**Proteome of Desulfococcus multivorans 1be1 cells grown on benzoate**

Desulfococcus multivorans is a strictly anaerobic sulfate-reducing bacterium of the family Desulfobacteraceae. It oxidizes organic substrates completely to CO2 and uses sulfate as the terminal electron acceptor. Here the cells were grown with benzoate as the carbon and energy source. Anaerobic benzoate breakdown proceeds through benzoyl-CoA, ring reduction and beta-oxidation-like steps to acetyl-CoA, which these organisms oxidize through the Wood–Ljungdahl pathway run in reverse.

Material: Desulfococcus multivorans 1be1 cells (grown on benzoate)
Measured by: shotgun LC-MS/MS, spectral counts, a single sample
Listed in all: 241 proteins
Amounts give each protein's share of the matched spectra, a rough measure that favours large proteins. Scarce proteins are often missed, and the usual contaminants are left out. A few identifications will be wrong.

| Rank | Gene | Description | Abundance (ppm) |
| --- | --- | --- | --- |
| 1 | groEL | Chaperonin GroEL | 34000 |
| 2 | atpD | ATP synthase subunit beta | 30000 |
| 3 | dsmv_0618 | Adenylylsulfate reductase, alpha subunit | 30000 |
| 4 | dsmv_0558 | CO dehydrogenase/acetyl-CoA synthase delta subunit, TIM barrel | 25000 |
| 5 | folD | Bifunctional protein FolD | 23000 |
| 6 | dsmv_3638 | 3-hydroxyacyl-CoA dehydrogenase NAD-binding protein | 21000 |
| 7 | dsmv_2205 | Sulfite reductase, dissimilatory-type alpha subunit | 19000 |
| 8 | dsmv_0619 | Adenylylsulfate reductase, beta subunit | 17000 |
| 9 | dsmv_2815 | Extracellular ligand-binding receptor | 15000 |
| 10 | dsmv_0753 | Branched-chain amino acid ABC transporter periplasmic protein | 14000 |
| 11 | dsmv_3734 | DUF35 domain-containing protein | 14000 |
| 12 | tig | Trigger factor | 13000 |
| 13 | dsmv_3713 | Phasin | 12000 |
| 14 | dsmv_0589 | sulfate adenylyltransferase | 12000 |
| 15 | dsmv_0561 | CO dehydrogenase/acetyl-CoA synthase delta subunit, TIM barrel | 12000 |
| 16 | mdh | Malate dehydrogenase | 11000 |
| 17 | adk | Adenylate kinase | 11000 |
| 18 | dsmv_0357 | Methylenetetrahydrofolate reductase | 9900 |
| 19 | dsmv_0559 | Carbon monoxide dehydrogenase | 9900 |
| 20 | dsmv_3830 | Electron transfer flavoprotein alpha/beta-subunit | 9900 |
| 21 | rplL | Large ribosomal subunit protein bL12 | 9900 |
| 22 | dsmv_3831 | Electron transfer flavoprotein alpha/beta-subunit | 8800 |
| 23 | dsmv_3735 | propanoyl-CoA C-acyltransferase | 8800 |
| 24 | dsmv_3736 | Short-chain dehydrogenase/reductase SDR | 8800 |
| 25 | dsmv_0664 | Acyl-CoA dehydrogenase domain-containing protein | 8500 |
| 26 | dsmv_1477 | Cold-shock DNA-binding domain protein | 8500 |
| 27 | dsmv_0562 | Dihydropteroate synthase DHPS | 8500 |
| 28 | dsmv_1752 | Extracellular ligand-binding receptor | 7800 |
| 29 | dsmv_2225 | PpiC-type peptidyl-prolyl cis-trans isomerase | 7400 |
| 30 | dsmv_1445 | Small ribosomal subunit protein bS1 | 7400 |
| 31 | atpG | ATP synthase gamma chain | 7400 |
| 32 | dsmv_3653 | Elongation factor Tu | 7100 |
| 33 | dsmv_1250 | Bacterioferritin | 7100 |
| 34 | dsmv_3169 | Alkyl hydroperoxide reductase C | 7100 |
| 35 | dsmv_1558 | AMP-dependent synthetase and ligase | 6700 |
| 36 | hcp | Hydroxylamine reductase | 6700 |
| 37 | dsmv_3529 | ABC-type transporter, periplasmic subunit family 3 | 6400 |
| 38 | dsmv_0395 | Uncharacterized protein | 6400 |
| 39 | dsmv_0521 | Acetyl-CoA acetyltransferase | 6000 |
| 40 | tsf | Elongation factor Ts | 5700 |
| 41 | dsmv_0536 | Sulfur relay protein, TusE/DsrC/DsvC family | 5700 |
| 42 | dsmv_3133 | Enoyl-CoA hydratase domain-containing protein 3, mitochondrial | 5700 |
| 43 | dsmv_3829 | Acyl-CoA dehydrogenase domain-containing protein | 5700 |
| 44 | dsmv_0921 | Extracellular ligand-binding receptor | 5700 |
| 45 | dsmv_2378 | Electron transfer flavoprotein alpha/beta-subunit | 5700 |
| 46 | eno | Enolase | 5700 |
| 47 | dsmv_2697 | FAD-dependent pyridine nucleotide-disulfide oxidoreductase | 5700 |
| 48 | dsmv_2379 | Electron transfer flavoprotein subunit alpha | 5700 |
| 49 | hpf | Ribosome hibernation promoting factor | 5300 |
| 50 | rpsF | Small ribosomal subunit protein bS6 | 5300 |
| 51 | dsmv_0716 | Polysaccharide lyase | 5300 |
| 52 | dsmv_0955 | Cold-shock DNA-binding domain protein | 5300 |
| 53 | dsmv_1824 | Extracellular solute-binding protein, family 7 | 5300 |
| 54 | dsmv_1052 | Electron transfer flavoprotein alpha subunit | 4900 |
| 55 | dsmv_0919 | Phenylacetate-coenzyme A ligase | 4900 |
| 56 | dsmv_3768 | Rubrerythrin Rbr | 4900 |
| 57 | dsmv_0888 | DsrE family protein | 4900 |
| 58 | rpoA | DNA-directed RNA polymerase subunit alpha | 4600 |
| 59 | dsmv_0397 | Desulfoferrodoxin | 4600 |
| 60 | pdxS | Pyridoxal 5'-phosphate synthase subunit PdxS | 4600 |
| 61 | dsmv_0197 | Carbon monoxide dehydrogenase | 4600 |
| 62 | rplA | Large ribosomal subunit protein uL1 | 4200 |
| 63 | dsmv_0769 | Uncharacterized protein | 4200 |
| 64 | dsmv_0196 | Flavodoxin/nitric oxide synthase | 4200 |
| 65 | dsmv_0693 | VWFA-related domain-containing protein | 3900 |
| 66 | dsmv_2380 | Aldehyde ferredoxin oxidoreductase | 3900 |
| 67 | dsmv_0154 | 4Fe-4S ferredoxin-type domain-containing protein | 3900 |
| 68 | pnp | Polyribonucleotide nucleotidyltransferase | 3900 |
| 69 | dsmv_1465 | FAD dependent oxidoreductase | 3900 |
| 70 | dsmv_0617 | Heterodisulfide reductase, subunit A (HdrA) | 3900 |
| 71 | dsmv_2206 | Sulfite reductase, dissimilatory-type beta subunit | 3900 |
| 72 | dsmv_0704 | Polysaccharide export protein | 3500 |
| 73 | dsmv_0782 | PEP-CTERM system associated protein | 3500 |
| 74 | dsmv_3737 | 6-oxocyclohex-1-ene-1-carbonyl-CoA hydratase | 3500 |
| 75 | dsmv_0439 | Ketose-bisphosphate aldolase class-II | 3500 |
| 76 | dsmv_1459 | Biotin/lipoyl attachment domain-containing protein | 3500 |
| 77 | dsmv_1350 | Dinitrogenase iron-molybdenum cofactor biosynthesis protein | 3500 |
| 78 | dsmv_3382 | D-3-phosphoglycerate dehydrogenase | 3500 |
| 79 | dsmv_2381 | 4Fe-4S ferredoxin, iron-sulfur binding protein | 3500 |
| 80 | serC | Phosphoserine aminotransferase | 3200 |
| 81 | dsmv_1683 | Carboxylase region-containing protein | 3200 |
| 82 | rplY | Large ribosomal subunit protein bL25 | 3200 |
| 83 | dsmv_2894 | Amino acid-binding ACT domain-containing protein | 3200 |
| 84 | dsmv_1947 | Response regulator receiver modulated CBS domain protein | 3200 |
| 85 | dsmv_1758 | Glutamate synthase (NADPH), homotetrameric | 3200 |
| 86 | dsmv_0918 | Enoyl-CoA hydratase/isomerase | 3200 |
| 87 | dsmv_0603 | Basic membrane lipoprotein | 3200 |
| 88 | dsmv_1479 | ABC-type transporter, periplasmic subunit family 3 | 3200 |
| 89 | dsmv_3770 | UPF0251 protein dsmv_3770 | 3200 |
| 90 | rplJ | Large ribosomal subunit protein uL10 | 3200 |
| 91 | atpC | ATP synthase epsilon chain | 3200 |
| 92 | dsmv_2412 | Uncharacterized protein | 3200 |
| 93 | prs | Ribose-phosphate pyrophosphokinase | 2800 |
| 94 | dsmv_1596 | Beta-lactamase domain protein | 2800 |
| 95 | dsmv_3624 | Nitrite and sulfite reductase 4Fe-4S region | 2800 |
| 96 | dsmv_3040 | FecR protein domain-containing protein | 2800 |
| 97 | dsmv_3628 | Translation elongation factor Tu | 2800 |
| 98 | rpsB | Small ribosomal subunit protein uS2 | 2800 |
| 99 | dsmv_1911 | Electron transfer flavoprotein subunit alpha | 2800 |
| 100 | fhs | Formate--tetrahydrofolate ligase | 2800 |
| 101 | dsmv_1579 | Nucleoid-associated protein dsmv_1579 | 2800 |
| 102 | dsmv_2259 | catalase | 2800 |
| 103 | dsmv_1422 | Uncharacterized protein | 2800 |
| 104 | dsmv_2374 | 4Fe-4S ferredoxin-type domain-containing protein | 2800 |
| 105 | rnfC | Ion-translocating oxidoreductase complex subunit C | 2800 |
| 106 | dsmv_0565 | Glyceraldehyde 3-phosphate dehydrogenase, NAD(P) binding domain-containing protein | 2800 |
| 107 | dsmv_1731 | Carboxyl-terminal protease | 2800 |
| 108 | dsmv_0714 | Polysaccharide lyase | 2500 |
| 109 | dsmv_3493 | Methylene-tetrahydrofolate reductase domain-containing protein | 2500 |
| 110 | dsmv_3771 | Iron-sulfur cluster carrier protein | 2500 |
| 111 | dsmv_3082 | Pyridoxamine 5-phosphate oxidase-related FMN-binding protein | 2500 |
| 112 | dsmv_2972 | Cobalamin B12-binding domain protein | 2500 |
| 113 | greA | Transcription elongation factor GreA | 2500 |
| 114 | dsmv_2503 | CRISPR-associated autoregulator, DevR family | 2500 |
| 115 | ftsZ | Cell division protein FtsZ | 2500 |
| 116 | dsmv_3008 | Uncharacterized protein | 2500 |
| 117 | dsmv_3170 | Alkyl hydroperoxide reductase C | 2500 |
| 118 | dsmv_1912 | Electron transfer flavoprotein subunit beta | 2500 |
| 119 | dsmv_1914 | NADPH-dependent FMN reductase | 2500 |
| 120 | dsmv_2230 | RNA binding S1 domain protein | 2500 |
| 121 | dsmv_0156 | WD40-like beta Propeller containing protein | 2500 |
| 122 | rplF | Large ribosomal subunit protein uL6 | 2500 |
| 123 | rpsJ | Small ribosomal subunit protein uS10 | 2500 |
| 124 | dsmv_3071 | ABC-type transporter, periplasmic subunit family 3 | 2100 |
| 125 | dsmv_0701 | AAA domain containing protein | 2100 |
| 126 | dsmv_0227 | Uncharacterized protein | 2100 |
| 127 | dsmv_2614 | Ferritin | 2100 |
| 128 | dsmv_0147 | Response regulator receiver protein | 2100 |
| 129 | dapA | 4-hydroxy-tetrahydrodipicolinate synthase | 2100 |
| 130 | dsmv_3733 | Isochorismatase hydrolase | 2100 |
| 131 | frr | Ribosome-recycling factor | 2100 |
| 132 | sucD | Succinate--CoA ligase | 2100 |
| 133 | dsmv_0543 | Pyruvate kinase-like protein | 2100 |
| 134 | dsmv_1346 | Response regulator receiver protein | 2100 |
| 135 | dsmv_0026 | Acyl-coenzyme A thioesterase THEM4 | 2100 |
| 136 | dsmv_0422 | 3-hydroxyacyl-CoA dehydrogenase NAD-binding protein | 2100 |
| 137 | dsmv_3729 | Benzoate-CoA ligase family | 2100 |
| 138 | dsmv_0747 | Di-glucose binding within endoplasmic reticulum | 2100 |
| 139 | dsmv_2377 | Methyl-viologen-reducing hydrogenase delta subunit | 2100 |
| 140 | dsmv_0235 | Cytidylate kinase-like family | 2100 |
| 141 | lysS | Lysine--tRNA ligase | 2100 |
| 142 | dsmv_1144 | NADH:flavin oxidoreductase/NADH oxidase | 2100 |
| 143 | dsmv_1896 | Cytochrome c Hsc | 1800 |
| 144 | dsmv_1736 | Thioredoxin reductase | 1800 |
| 145 | dsmv_2207 | Dissimilatory sulfite reductase D | 1800 |
| 146 | dsmv_1269 | Beta-lactamase domain protein | 1800 |
| 147 | dsmv_1349 | Dinitrogenase iron-molybdenum cofactor biosynthesis protein | 1800 |
| 148 | dsmv_1759 | Oxidoreductase FAD/NAD(P)-binding domain protein | 1800 |
| 149 | dsmv_2948 | Electron transfer flavoprotein alpha subunit | 1800 |
| 150 | dsmv_1260 | ABC-type glycine betaine transport, periplasmic subunit | 1800 |
| 151 | dsmv_1868 | Putative conserved protein UCP014543 | 1800 |
| 152 | dsmv_2789 | Elongation factor G | 1800 |
| 153 | dsmv_1501 | Peptidyl-prolyl cis-trans isomerase | 1800 |
| 154 | dsmv_1917 | ABC-type transporter, periplasmic subunit family 3 | 1800 |
| 155 | dsmv_1995 | Cytoplasmic protein | 1800 |
| 156 | dsmv_0224 | AICARFT/IMPCHase bienzyme | 1800 |
| 157 | dsmv_1376 | Replication protein A C-terminal domain-containing protein | 1800 |
| 158 | dsmv_2857 | Alginate export domain-containing protein | 1800 |
| 159 | clpP | ATP-dependent Clp protease proteolytic subunit | 1800 |
| 160 | dsmv_3398 | Toxic anion resistance family protein | 1800 |
| 161 | nusG | Transcription termination/antitermination protein NusG | 1800 |
| 162 | argJ | Arginine biosynthesis bifunctional protein ArgJ | 1800 |
| 163 | dsmv_0334 | CBS domain containing protein | 1800 |
| 164 | rplE | Large ribosomal subunit protein uL5 | 1800 |
| 165 | rho | Transcription termination factor Rho | 1800 |
| 166 | ndk | Nucleoside diphosphate kinase | 1800 |
| 167 | dsmv_1722 | Malonyl CoA-acyl carrier protein transacylase | 1400 |
| 168 | dsmv_0829 | ADP-ribosylation/Crystallin J1 | 1400 |
| 169 | dsmv_0737 | Di-glucose binding within endoplasmic reticulum | 1400 |
| 170 | dsmv_1302 | Uncharacterized protein | 1400 |
| 171 | dsmv_2628 | Endoribonuclease L-PSP | 1400 |
| 172 | tpx | Thiol peroxidase | 1400 |
| 173 | dsmv_3739 | Peptidase M24 | 1400 |
| 174 | rpsP | Small ribosomal subunit protein bS16 | 1400 |
| 175 | ribH | 6,7-dimethyl-8-ribityllumazine synthase | 1400 |
| 176 | dsmv_2660 | Rubrerythrin | 1400 |
| 177 | rplI | Large ribosomal subunit protein bL9 | 1400 |
| 178 | dsmv_2918 | NADH dehydrogenase (Ubiquinone) 24 kDa subunit | 1400 |
| 179 | dsmv_3606 | Phasin family protein | 1400 |
| 180 | dsmv_2891 | Single-stranded DNA-binding protein | 1400 |
| 181 | dsmv_2920 | Respiratory-chain NADH dehydrogenase domain 51 kDa subunit | 1400 |
| 182 | dsmv_0318 | Transketolase | 1400 |
| 183 | dsmv_0969 | Ketol-acid reductoisomerase | 1400 |
| 184 | dsmv_2908 | Aldehyde ferredoxin oxidoreductase | 1400 |
| 185 | tal | Probable transaldolase | 1400 |
| 186 | dsmv_1111 | Branched-chain-amino-acid aminotransferase | 1400 |
| 187 | dsmv_1748 | Quinone oxidoreductase, YhdH/YhfP family | 1400 |
| 188 | dsmv_3134 | Tellurite resistance TerB | 1400 |
| 189 | dsmv_3179 | Response regulator receiver protein | 1400 |
| 190 | hisA | 1-(5-phosphoribosyl)-5-[(5-phosphoribosylamino)methylideneamino] imidazole-4-carboxamide isomerase | 1400 |
| 191 | dsmv_2023 | Glyceraldehyde-3-phosphate dehydrogenase | 1400 |
| 192 | dsmv_1700 | Putative GAF sensor protein | 1400 |
| 193 | clpB | Chaperone protein ClpB | 1400 |
| 194 | dsmv_0071 | Dihydrolipoyl dehydrogenase | 1400 |
| 195 | dsmv_2792 | Cytidylate kinase-like family | 1400 |
| 196 | dsmv_2674 | Transketolase domain-containing protein | 1400 |
| 197 | dsmv_0560 | CO-methylating acetyl-CoA synthase | 1400 |
| 198 | dsmv_2202 | YkgJ family cysteine cluster protein | 1400 |
| 199 | dsmv_0378 | Aminotransferase class I and II | 1400 |
| 200 | dsmv_1164 | ABC transporter related protein | 1400 |
| 201 | dsmv_1458 | Carboxyl transferase | 1400 |
| 202 | dsmv_2775 | Cytoplasmic protein | 1100 |
| 203 | dsmv_2420 | 4Fe-4S ferredoxin, iron-sulpur binding domain-containing protein | 1100 |
| 204 | dsmv_2289 | Transcriptional regulator, Rrf2 family | 1100 |
| 205 | leuB | 3-isopropylmalate dehydrogenase | 1100 |
| 206 | dsmv_1225 | Tungstate ABC transporter binding protein WtpA | 1100 |
| 207 | dsmv_1557 | Peptidyl-prolyl cis-trans isomerase | 1100 |
| 208 | dsmv_0403 | AMP-dependent synthetase and ligase | 1100 |
| 209 | dsmv_0313 | Putative transcriptional regulator, Crp/Fnr family | 1100 |
| 210 | rpmF | Large ribosomal subunit protein bL32 | 1100 |
| 211 | dsmv_0805 | Phospho-2-dehydro-3-deoxyheptonate aldolase | 1100 |
| 212 | dsmv_0220 | DUF2780 domain-containing protein | 1100 |
| 213 | leuA | 2-isopropylmalate synthase | 1100 |
| 214 | dsmv_3702 | 3-hydroxyacyl-CoA dehydrogenase NAD-binding protein | 1100 |
| 215 | dsmv_1145 | DUF1638 domain-containing protein | 1100 |
| 216 | dsmv_1105 | Nitrogen-fixing NifU domain-containing protein | 1100 |
| 217 | dsmv_0105 | Cytochrome c-552/4 domain-containing protein | 1100 |
| 218 | dsmv_1973 | Fumarate hydratase class I | 1100 |
| 219 | dsmv_2132 | Pyridine nucleotide-disulfide oxidoreductase, FAD/NAD(P)-binding domain containing protein | 1100 |
| 220 | dsmv_2690 | Carboxymuconolactone decarboxylase | 1100 |
| 221 | ribBA | Riboflavin biosynthesis protein RibBA | 1100 |
| 222 | dsmv_2861 | Tryptophan--tRNA ligase | 1100 |
| 223 | dsmv_0661 | CBS domain containing membrane protein | 1100 |
| 224 | dsmv_0900 | Hemerythrin HHE cation binding domain protein | 1100 |
| 225 | dsmv_1908 | Flagellar assembly protein T N-terminal domain-containing protein | 1100 |
| 226 | dsmv_3714 | Phasin | 1100 |
| 227 | dsmv_1303 | Tellurium resistance | 1100 |
| 228 | dsmv_0013 | Glutamate dehydrogenase | 1100 |
| 229 | dsmv_1678 | Methylmalonyl-CoA epimerase | 1100 |
| 230 | dsmv_0116 | Flavodoxin domain containing protein | 1100 |
| 231 | hisG | ATP phosphoribosyltransferase | 1100 |
| 232 | dsmv_0177 | UspA domain-containing protein | 1100 |
| 233 | dsmv_0680 | Serine protease | 1100 |
| 234 | metG | Methionine--tRNA ligase | 1100 |
| 235 | leuC | 3-isopropylmalate dehydratase large subunit | 1100 |
| 236 | dsmv_3244 | Homoserine dehydrogenase | 1100 |
| 237 | hslU | ATP-dependent protease ATPase subunit HslU | 1100 |
| 238 | dsmv_3214 | 4Fe-4S ferredoxin, iron-sulpur binding domain-containing protein | 1100 |
| 239 | dsmv_0742 | NAD-dependent epimerase/dehydratase | 1100 |
| 240 | dsmv_0506 | Response regulator receiver protein | 1100 |
| 241 | dsmv_1310 | Cupin 2 conserved barrel domain protein | 1100 |

The most abundant proteins include the dissimilatory sulfate-reduction machinery (sulfate adenylyltransferase, both adenylylsulfate reductase subunits, dissimilatory sulfite reductase alpha and a DsrC-family protein) together with CO dehydrogenase/acetyl-CoA synthase subunits, folate enzymes and methylenetetrahydrofolate reductase of the Wood–Ljungdahl pathway. Several acyl-CoA dehydrogenases, a 3-hydroxyacyl-CoA dehydrogenase, enoyl-CoA hydratase, acyltransferases and electron transfer flavoproteins are also prominent, consistent with CoA-thioester degradation of the aromatic substrate. The sample is a detergent-free urea lysate analysed by shotgun LC-MS/MS, so integral membrane complexes are likely underrepresented.